Staphylococcus aureus SAOUHSC_01031 – Cytochrome d ubiquinol oxidase, subunit I, putative

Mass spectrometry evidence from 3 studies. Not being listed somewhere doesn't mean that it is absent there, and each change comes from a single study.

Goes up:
* Staphylococcus aureus cultures exposed to acidic DMEM; stp deletion vs wild type: 1.6-fold (n=4)
* Staphylococcus aureus USA300 JE2 strains grown in Mueller-Hinton broth; monensin-resistant mutant 1 vs susceptible parent strain: 1.5-fold (n=2)
* Staphylococcus aureus USA300 JE2 strains grown in Mueller-Hinton broth; monensin-resistant mutant 2 vs susceptible parent strain: 1.4-fold (n=2)
* Staphylococcus aureus NCTC 8325 cultures in exponential growth phase; 0.39 µM I16 vs DMSO, exponential phase: 4.2-fold (n=3)
* Staphylococcus aureus NCTC 8325 cultures in exponential growth phase; 3.13 µM I16 vs DMSO, exponential phase: 7.9-fold (n=3)
* Staphylococcus aureus NCTC 8325 cultures in stationary growth phase; 3.13 µM I16 vs DMSO, stationary phase: 2-fold (n=3)